**CTHT_0061210 ubiquitinyl hydrolase 1 in Chaetomium thermophilum**

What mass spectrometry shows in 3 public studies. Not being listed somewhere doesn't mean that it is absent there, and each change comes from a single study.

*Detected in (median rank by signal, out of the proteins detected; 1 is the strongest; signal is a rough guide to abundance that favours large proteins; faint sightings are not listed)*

mycelium | no. 150 of 3700 (1 study)
cultured cells | no. 1000 of 5000 (1 study)

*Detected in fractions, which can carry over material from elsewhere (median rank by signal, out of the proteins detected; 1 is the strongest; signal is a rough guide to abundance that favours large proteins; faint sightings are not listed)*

cultured cells, high-molecular-weight SEC fractions | no. 200 of 3000 (1 study)